Acireductone dioxygenase (Adi1) in Mus musculus [Q99JT9]

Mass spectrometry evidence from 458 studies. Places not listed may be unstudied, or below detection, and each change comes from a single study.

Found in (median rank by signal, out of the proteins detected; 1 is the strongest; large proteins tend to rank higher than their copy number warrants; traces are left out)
  CGR8 cells [#640 of 6000 (1 study)]
  AML12 cells [#570 of 4100 (3 studies, 560 to 1000)]
  pluripotent stem cells [#770 of 7000 (1 study)]
  gonadal adipose tissue [#860 of 6400 (1 study)]
  BV-2 cells [#840 of 6000 (5 studies, 490 to 1500)]
  BMA3.1A7 cells [#890 of 5500 (1 study)]
  small cell lung cancer cells [#910 of 5700 (1 study)]
  lung adenocarcinoma cells [#900 of 5500 (1 study)]
  pancreatic epithelial cells [#910 of 5400 (1 study)]
  hematopoietic progenitor cells [#1000 of 6600 (1 study)]
  IMG microglial cells [#1100 of 7700 (2 studies)]
  primary myoblasts [#1000 of 6000 (1 study)]
  pancreatic cancer cells [#1100 of 7100 (1 study)]
  pancreatic cancer organoids [#970 of 5100 (1 study)]
  immortalized bone marrow-derived macrophages [#980 of 4800 (4 studies, 390 to 1800)]
  rectus femoris muscle [#740 of 2700 (1 study)]
  spermatocytes [#1200 of 7000 (1 study)]
  large intestine [#1300 of 7300 (1 study)]
  stomach [#1300 of 7700 (3 studies, 1100 to 2600)]
  liver [#1100 of 4800 (89 studies, middle half 870 to 1400)]
  B16 cells [#1300 of 5600 (1 study)]
  lens fiber cells [#870 of 2300 (1 study)]
  iKras PDAC cells [#1300 of 5100 (1 study)]
  pancreatic islets [#1400 of 5900 (5 studies, 860 to 3800)]
  gastruloids [#1400 of 5000 (1 study)]
  primary hepatocytes [#1400 of 4900 (2 studies, 770 to 1900)]
  blastocyst [#1400 of 5200 (2 studies, 470 to 2300)]
  activated splenocytes [#1400 of 5000 (1 study)]
  T cells [#1600 of 6100 (3 studies, 1300 to 2000)]
  cancer-associated fibroblasts [#1500 of 5500 (1 study)]
  preCFU-E bone marrow progenitors [#1400 of 4400 (1 study)]
  mast cells [#1700 of 6600 (1 study)]
  LM3 cells [#1600 of 5800 (1 study)]
  embryonic stem cells [#1500 of 5000 (23 studies, middle half 1300 to 2100)]
  lens [#1200 of 3100 (2 studies, 1100 to 1400)]
  CD4+ T cells [#1800 of 7100 (7 studies, 1300 to 3300)]
  Hoxb8 progenitor cells [#1500 of 4800 (1 study)]
  retinal progenitor cells [#1500 of 4700 (1 study)]
  leukemia stem cells [#1700 of 6100 (2 studies, 1100 to 2400)]
  mammary tumor cells [#1200 of 2800 (2 studies, 740 to 1600)]
  spermatogonia [#1700 of 5900 (2 studies, 1400 to 2100)]
  preMegE bone marrow progenitors [#1500 of 4200 (1 study)]
  RAW264.7 cells [#1600 of 5100 (4 studies, 780 to 2200)]
  neural stem cells [#1800 of 6000 (2 studies, 1500 to 2000)]
  paw skin [#1900 of 6900 (2 studies, 1800 to 2000)]
  lung tumor [#1700 of 5000 (2 studies, 1600 to 1700)]
  NIH-3T3 cells [#1600 of 4600 (8 studies, middle half 1400 to 2100)]
  embryonic cerebral cortex [#1800 of 6200 (2 studies, 1700 to 2000)]
  immortalized macrophages [#1700 of 4900 (1 study)]
  AML cells [#1800 of 5600 (1 study)]
  bone marrow [#2100 of 7600 (2 studies, 1600 to 2600)]
  alveolar type 2 cells [#1500 of 3700 (1 study)]
  pancreas [#2000 of 7000 (3 studies, 1200 to 2000)]
  neuroblastoma tumor [#2200 of 8200 (2 studies, 2100 to 2300)]
  reprogrammed hepatocytes [#1500 of 3800 (1 study)]
  spleen [#2200 of 7500 (9 studies, middle half 2000 to 2800)]
  neocortex [#1800 of 5100 (1 study)]
  Hepa 1-6 cells [#2000 of 6100 (2 studies, 1600 to 2400)]
  NCU10K cells [#1600 of 3600 (1 study)]
  gastrocnemius muscle [#1600 of 3800 (4 studies, 1200 to 1700)]
  ovary [#2200 of 6900 (2 studies, 1600 to 2800)]
  spinal cord stem cell cultures [#2300 of 7700 (1 study)]
  Ba/F3 cells [#2000 of 5300 (2 studies, 1600 to 2300)]
  LLC cells [#2000 of 5500 (1 study)]
  CD8+ T cells [#2200 of 6800 (10 studies, middle half 1900 to 3000)]
  Th2 cells [#2300 of 7200 (2 studies, 2200 to 2400)]
  subcutaneous white adipose tissue [#2100 of 6100 (3 studies, 960 to 3000)]
  MEF cells [#2000 of 5100 (1 study)]
  C2C12 cells [#2200 of 6100 (2 studies, 1900 to 2400)]
  epididymal white adipose tissue [#2000 of 5500 (4 studies, 1600 to 3300)]
  gonadal white adipocytes [#2400 of 7600 (1 study)]
  Paneth cells (Mus musculus with Salmonella enterica) [#1900 of 4600 (1 study)]
  blood progenitor cells [#2500 of 8300 (1 study)]
  back skin [#1700 of 3600 (1 study)]
  lung fibroblasts [#2400 of 7100 (1 study)]
  Neuro-2a cells [#2000 of 5200 (2 studies, 2000 to 2100)]
  Paneth cells [#1900 of 4600 (1 study)]
  thymus [#2500 of 7800 (3 studies, 1800 to 2900)]
  sperm [#1800 of 4200 (3 studies, 1800 to 2300)]
  adipose tissue [#2300 of 6500 (1 study)]
  lung tumor-derived cells [#1200 of 1800 (1 study)]
  urine [#1300 of 2000 (1 study)]
  prostate [#1600 of 3100 (2 studies, 1500 to 1700)]
  hepatocytes [#2100 of 5300 (4 studies, 1100 to 3000)]
  small intestine [#2300 of 6000 (2 studies, 1000 to 3600)]
  N9 microglia [#2300 of 6300 (1 study)]
  skeletal muscle [#1800 of 3800 (7 studies, 740 to 4400)]
  cerebrospinal fluid [#1600 of 2800 (1 study)]
  Th17 cells [#1700 of 3100 (1 study)]
  Hoxb8-derived macrophages [#2200 of 5100 (2 studies, 1600 to 2800)]
  ML-1 cells [#2500 of 7000 (1 study)]
  embryo [#2300 of 5700 (1 study)]
  sciatic nerve [#2500 of 6700 (4 studies, 2000 to 3100)]
  bone marrow pro/pre-B cells [#2000 of 4200 (1 study)]
  posterior presomitic mesoderm [#2600 of 7400 (1 study)]
  anterior presomitic mesoderm [#2700 of 7500 (1 study)]
  granulosa cells [#1800 of 3200 (1 study)]
  pancreatic ductal adenocarcinoma xenograft (Homo sapiens with Mus musculus) [#1700 of 2800 (1 study)]
  intestinal organoids [#2100 of 4600 (3 studies, 1800 to 3100)]
  B cells [#2600 of 6800 (2 studies, 2500 to 2700)]
  heart [#2400 of 5500 (9 studies, middle half 2000 to 2900)]
  embryo head [#2800 of 7400 (1 study)]
  GT1-7 cells [#2000 of 3700 (1 study)]
  MIN6 cells [#2500 of 5600 (2 studies, 1700 to 3200)]
  sublingual gland [#2000 of 3900 (1 study)]
  cortex [#2700 of 6700 (1 study)]
  bEnd.3 cells [#2400 of 5300 (2 studies)]
  somites [#2900 of 7500 (1 study)]
  head [#2500 of 5800 (1 study)]
  J774A.1 cells [#2600 of 5900 (1 study)]
  activated B cells [#3000 of 7800 (2 studies, 2700 to 3300)]
  intestine [#3000 of 7800 (2 studies, 1700 to 4300)]
  submandibular gland [#2100 of 3900 (1 study)]
  kidney [#2600 of 5800 (16 studies, middle half 1700 to 3500)]
  brown adipose tissue [#2700 of 6000 (5 studies, 2200 to 4900)]
  hypothalamus [#2800 of 6600 (4 studies, 2000 to 3200)]
  midbrain [#2500 of 5100 (1 study)]
  quadriceps muscle [#2000 of 3100 (3 studies, 1200 to 2100)]
  embryonic fibroblasts [#2800 of 6400 (18 studies, middle half 2200 to 3800)]
  cerebellum [#2900 of 6600 (5 studies, 1400 to 3400)]
  testis [#3000 of 7200 (5 studies, 2500 to 3700)]
  splenic red pulp macrophages [#2900 of 6400 (1 study)]
  3T3-L1 adipocytes [#2000 of 3000 (1 study)]
  microglia [#2800 of 6100 (6 studies, 2500 to 3400)]
  macrophages [#2700 of 5500 (2 studies, 2200 to 3200)]
  podocytes [#3200 of 7400 (1 study)]
  mIMCD3 cells [#2700 of 5400 (1 study)]
  kidney tubules [#2900 of 6100 (2 studies)]
  spleen T cells [#2100 of 3300 (1 study)]
  jejunum [#2800 of 5400 (3 studies, 2300 to 3300)]
  mini-oocytes [#2900 of 6000 (1 study)]
  hippocampus [#3000 of 6300 (14 studies, middle half 2400 to 3700)]
  cortical neurons [#3000 of 6200 (2 studies, 2200 to 3800)]
  lung [#3100 of 6500 (12 studies, middle half 2400 to 3900)]
  calvarial osteoblasts [#2700 of 4800 (1 study)]
  pericytes [#2700 of 5000 (1 study)]
  naive CD8+ T cells [#2500 of 4300 (1 study)]
  bone marrow-derived macrophages [#3100 of 6300 (6 studies, 2300 to 3900)]
  cytotoxic T cells [#3100 of 6400 (4 studies, 2400 to 4000)]
  bone marrow-derived dendritic cells [#2200 of 3200 (1 study)]
  forebrain [#3400 of 7600 (1 study)]
  activated CD4+ T cells [#2700 of 4600 (2 studies, 2400 to 2900)]
  diaphragm [#3100 of 6100 (1 study)]
  thalamus [#3700 of 8800 (1 study)]
  fibroblasts [#3500 of 7900 (1 study)]
  Pfa1 cells [#2600 of 4100 (1 study)]
  CLU177 cells [#2600 of 4100 (1 study)]
  γδT17 cells [#3100 of 6100 (1 study)]
  preosteoclasts [#3000 of 5600 (1 study)]
  skin fibroblasts [#3000 of 5400 (1 study)]
  striatum [#3300 of 6500 (3 studies, 2600 to 4600)]
  MutuDC cells [#3300 of 6400 (1 study)]
  right ventricle [#2900 of 4900 (2 studies, 2700 to 3000)]
  hepatoma cells [#3800 of 8600 (1 study)]
  bone marrow inflammatory monocytes [#3400 of 6700 (1 study)]
  alveolar macrophages [#2600 of 4000 (1 study)]
  soleus muscle [#2900 of 4800 (3 studies, 1200 to 2900)]
  colon (Mus musculus with Citrobacter rodentium) [#2900 of 4700 (1 study)]
  femur [#3300 of 6200 (1 study)]
  corpus callosum [#2800 of 4500 (1 study)]
  aorta [#2700 of 4200 (2 studies, 2500 to 3000)]
  brain endothelial cells [#3600 of 7200 (1 study)]
  brain [#3500 of 6700 (19 studies, middle half 2900 to 4000)]
  left ventricle [#3000 of 4900 (3 studies, 2600 to 3100)]
  cortical cultures (Mus musculus with Human alphaherpesvirus 1) [#2700 of 4100 (1 study)]
  peritoneal macrophages [#3500 of 6800 (1 study)]
  naive CD4+ T cells [#2700 of 3800 (1 study)]
  morula [#2800 of 4300 (2 studies, 2000 to 3700)]
  cerebral cortex [#3500 of 6800 (5 studies, 3100 to 4200)]
  cortical cultures [#2800 of 4200 (1 study)]
  pelvis [#3400 of 6100 (1 study)]
  forearm bone [#3500 of 6400 (1 study)]
  left atrium [#3200 of 5500 (1 study)]
  right atrium [#3300 of 5500 (1 study)]
  T-cell blasts [#2800 of 4100 (1 study)]
  heart left ventricle [#2900 of 4200 (3 studies, 1800 to 3400)]
  spinal cord macrophages [#4100 of 8400 (1 study)]
  MH22a cells [#3600 of 6300 (1 study)]
  muscle stem cells [#3500 of 5900 (2 studies, 2800 to 4300)]
  glomerulus [#3700 of 6300 (3 studies, 3500 to 5300)]
  astrocytes [#3900 of 6800 (2 studies, 3500 to 4200)]
  NSC-34 cells [#3800 of 6300 (1 study)]
  cortical astrocytes [#3800 of 6500 (1 study)]
  neural retina [#3800 of 6200 (2 studies, 3700 to 3800)]
  spleen B cells [#3700 of 5900 (2 studies, 3300 to 4100)]
  retina [#3500 of 5400 (2 studies, 2100 to 5000)]
  lymph node T cells [#4000 of 7000 (1 study)]
  dorsal root ganglion [#4600 of 8800 (2 studies, 3800 to 5400)]
  visceral adipose tissue [#4600 of 8700 (1 study)]
  E0771 cells [#3900 of 6000 (1 study)]
  subcutaneous adipose tissue [#4800 of 8700 (1 study)]
  cardiac outflow tract [#4200 of 6200 (1 study)]
  prefrontal cortex [#4200 of 6200 (3 studies, 3200 to 4200)]
  liver sinusoidal endothelial cells [#4500 of 6500 (1 study)]
  round spermatids [#4700 of 7000 (1 study)]
  colon [#5200 of 8200 (4 studies, 2800 to 5300)]
  B16-F10 cells [#5000 of 7400 (1 study)]
  glomeruli [#5900 of 9700 (1 study)]
  primary neurons [#5700 of 9200 (1 study)]

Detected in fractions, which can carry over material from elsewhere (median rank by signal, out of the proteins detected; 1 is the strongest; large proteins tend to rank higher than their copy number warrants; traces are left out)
  MIN6 cells, culture medium [#240 of 1100 (1 study)]
  bone marrow, cytoplasm [#950 of 7300 (1 study)]
  mesothelial cells, cytosol [#760 of 4200 (1 study)]
  primary hepatocytes, culture medium [#630 of 2900 (1 study)]
  liver, cytoplasm [#1000 of 6600 (1 study)]
  cancer-associated fibroblasts, culture medium [#840 of 3400 (1 study)]
  stem cells, chromatin [#1200 of 4300 (1 study)]
  bone marrow, membranes [#2200 of 8900 (1 study)]

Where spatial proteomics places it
  cytosol [E14TG2a cells]
  cytoplasm [liver]

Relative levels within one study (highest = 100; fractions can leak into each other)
  liver 100, kidney 23, brain 16
  blastocyst 100, morula 43, 8-cell embryo 36, 4-cell embryo 27, down to late 1-cell embryo 4
  BV-2 cells 100, microglia 12, cultured microglia 1
  liver 100, kidney 31, brain 24
  liver 100, skeletal muscle 46, gonadal adipose tissue 44, subcutaneous white adipose tissue 38, down to spleen 12
  paw skin 100, sciatic nerve 98, dorsal spinal cord 76, dorsal root ganglion 44
  fractions of neural stem cells: cytosol 100, whole 46, nucleus 5

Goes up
  conditioned medium of lethally irradiated mouse 3T3-J2 fibroblast feeder cells | low-quality vs standard-quality feeder layer, medium at 16 h | 2.4-fold (n=3)
  primary B cells from mouse lymph nodes | activated vs naive | 1.9-fold (n=3)
  splenic CD23+ B cells from mice, purified and stimulated in vitro | TLR9 ligand added vs none, in wild-type B cells stimulated with anti-IgM and anti-CD40 | 1.4-fold (n=4)
  splenic CD23+ B cells from mice, purified and stimulated in vitro | TLR9 ligand added vs none, in Rock1 knockout B cells stimulated with anti-IgM and anti-CD40 | 1.6-fold (n=4)
  B cells purified from lymph nodes of adult C57BL/6 mice | anti-IgM (40 h) vs naive | 1.5-fold (n=3)
  B cells purified from lymph nodes of adult C57BL/6 mice | anti-IgM + anti-CD40 (40 h) vs naive | 1.7-fold (n=3)
  blastocysts from C57BL/6J female x PWK/PhJ male mice, cultured in vitro from 8-cell embryos vs full-grown oocytes of C57BL/6J female mice | blastocyst vs full-grown oocyte | quantified only in Blastocyst (n=2)
  brown adipose tissue of mice | Emc3 knockout vs floxed control | 2.1-fold (n=3)
  mouse embryonic fibroblasts and early iPSC colonies during reprogramming with Yamanaka factors | day 3 vs day 0 of reprogramming, wild-type | 2.1-fold (n=3)
  mouse embryonic stem cell lines cultured in 2i medium without feeders | NOD vs B6 strain background | 1.7-fold (n=9)
  inguinal white adipose tissue of adult male C57BL/6J mice | high-fat diet-induced obesity vs chow-fed control | 2-fold (n=5)
  liver of male C57BL/6 mice | NPLC0393 vs no NPLC0393, both with CCl4 | 1.4-fold (n=3)
  mouse NIH-3T3 fibroblasts | valinomycin with oleic acid vs valinomycin alone | 2.1-fold (n=3)
  RAW264.7-Dox-Cas9 mouse macrophage cells with Cas9 induced by doxycycline | Psmb7 knockout vs ROSA control knockout, both stimulated with LPS | 1.5-fold (n=3)
  sorted male germ cells from mouse testis | round spermatids vs late diplotene spermatocytes | 4.5-fold (n=3)
  tibialis anterior skeletal muscle of adult mice | p300/CBP double knockout (day 5) vs wild type | 1.3-fold (n=3)
  24 h urine collections from adult LRP2(fl/fl);apoE-Cre mice | proximal tubule megalin deletion vs Cre-negative control, before cardiac arrest and CPR | 2.9-fold (n=2)

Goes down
  splenic follicular B cells from mice, sorted and activated in culture with anti-IgM and IL-4 for 24 h | Myc knockout vs control | 1.6-fold (n=3)
  membrane fraction of bone marrow cells from INR leukemic mice co-cultured with bone marrow endothelial cells | Compound 27 Elovl1 inhibitor (7 days) vs vehicle | 2.8-fold (n=3)
  cultured Kras-driven mouse cancer cells (PMXS vector control line) | 24 h starvation vs untreated | 1.4-fold (n=3)
  primary CD4+ T cells from mice transduced with an empty vector | CD3/CD28 activation for 48 h vs non-stimulated, empty vector | 1.5-fold (n=4)
  CD8 T cells from spleen of mice | Ant2 knockout vs wild type | quantified only in Wild type (n=5)
  mouse embryonic fibroblasts and early iPSC colonies during reprogramming with Yamanaka factors | CYLD-deficient vs wild-type, day 3 of reprogramming | 2.2-fold (n=3)
  mouse embryonic fibroblasts and early iPSC colonies during reprogramming with Yamanaka factors | CYLD-deficient vs wild-type, day 4 of reprogramming | 2.5-fold (n=3)
  gastrocnemius muscle of adult male mice | COX10 knockout vs wild type | 2.2-fold (n=3)
  mouse embryonic stem cell-derived gastruloids | 120 h vs 0 h | 1.5-fold (n=3)
  neutrophils differentiated from mouse Hoxb8 cells for 4 days vs mouse Hoxb8 cell-derived progenitors, before differentiation | day 4 neutrophils vs day 0 progenitors, control cells | quantified only in d0 control (n=3)
  immortalized bone-marrow-derived macrophages from mice | Pam3CSK4 priming then transfected Kdo2-lipid A vs untreated | 1.6-fold (n=3)
  intestinal epithelial cells isolated from the colon of mice | wild-type Citrobacter rodentium infection vs uninfected | 1.8-fold (n=2)
  mini-gut organoids grown from mouse Lgr5+ intestinal stem cells in Matrigel | differentiated enterocyte-like state (Wnt inhibition with IWP-2) vs crypt-like state (Wnt stimulation with CHIR99021) | 2.1-fold (n=3)
  mini-gut organoids grown in Matrigel from mouse Lgr5+ intestinal stem cells | differentiated (Wnt inhibition, IWP-2) vs crypt-like (Wnt stimulation, CHIR99021) | 2.1-fold (n=3)
  kidney of C57BL/6J mice | 4 weeks vs 1 week of age | 1.8-fold (n=10)
  livers of 5-week-old HyD-LIR flox/flox mice | hepatocyte-specific HyD-LIR-Venus expression (Alb-Cre) vs HyD-LIR flox/flox control without Cre | 2.2-fold
  quiescent primary lung fibroblasts from mice, grown to confluence in culture | 450 mOsm/l medium vs 350 mOsm/l control, both at 37 °C | 1.3-fold (n=2)
  cultured primary mouse mast cells | IgE and IL-33 vs untreated | 1.6-fold (n=4)
  mouse MBEC4 brain microvascular endothelial cells | low arginine vs normal arginine medium, both with DMSO | 2-fold (n=3)
  mouse MBEC4 brain microvascular endothelial cells | low arginine vs normal arginine medium, both with GCN2iB | 2.3-fold (n=3)
  matrix vesicles isolated from extracellular matrix of MC3T3-E1 mouse osteoblast cultures | day 21 vs day 7 of osteogenic differentiation | 1.5-fold (n=3)
  allograft tumors of mouse melanoma cells grown in C57BL/6 mice | Ndufs4 knockout vs non-targeting control | 1.6-fold (n=4)
  neocortex lysate of CD-1 mice | P0 vs E17 | 1.7-fold (n=3)
  mouse NIH-3T3 fibroblasts | valinomycin vs vehicle | 4.7-fold (n=3)
  mouse NIH/3T3 fibroblasts | cycloheximide vs control | 2.8-fold (n=4)
  oocytes isolated from mouse ovaries | postnatal day 5 vs day 2 | 4-fold (n=6)
  mouse RAW264.7 macrophage cell line | IFN-γ and LPS (24 h) vs untreated | 2-fold (n=3, technical repeats)
  sorted blood reticulocytes of mice | Ube2h conditional knockout (Vav1-Cre) vs wild type | 1.5-fold (n=3)
  sorted blood reticulocytes of mice | Maea conditional knockout (Vav1-Cre) vs wild type | 1.5-fold (n=2)
  sorted male germ cells from mouse testis | zygotene vs leptotene spermatocytes | 1.8-fold (n=3)
  sorted male germ cells from mouse testis | early diplotene vs late pachytene spermatocytes | 3.8-fold (n=3)
  splenic B cells from adult C57BL/6J mice | fluvastatin pre-treatment vs none, both LPS + IL-4 in normal medium | 1.7-fold (n=4)

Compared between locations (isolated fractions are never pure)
  Mus musculus | cerebellum vs frontal cortex | 1.9-fold higher (n=8)
  Mus musculus | dorsal spinal cord vs dorsal root ganglia | 1.7-fold higher (n=6)
  FACS-sorted cells from mouse embryonic stem cell-derived gastruloids | BFP-positive vs reporter-negative cells | 1.6-fold higher (n=3)
  Mus musculus nuclear extract | kidney vs liver, ZT10 | 3.4-fold lower (n=3)
  heart tissue of mice | left atrium vs left ventricle | 1.6-fold lower (n=3)
  Mus musculus | Lgr5-high cells vs Lgr5-low cells | 2-fold higher (n=12)
  Mus musculus | liver vs brain | 6.4-fold higher (n=2)
  Mus musculus | liver vs brain | 4.1-fold higher (n=2)
  Mus musculus nuclear extract | lung vs liver, ZT10 | 5.6-fold lower (n=3)
  mouse neural stem cells | nucleus vs whole cell input | 10-fold lower (n=4)
  mouse neural stem cells | nucleus vs cytosol | 22-fold lower (n=4)
  Mus musculus | pDC vs cDC1 | 2.2-fold higher (n=4)
  Mus musculus | pDC vs cDC2 | 3.2-fold higher (n=4)
  Mus musculus T-cell blasts | exosomes vs parental cell lysate | 5.8-fold higher (n=3)
  Mus musculus T-cell blasts | TIS vs parental cell lysate | 4.4-fold higher (n=3)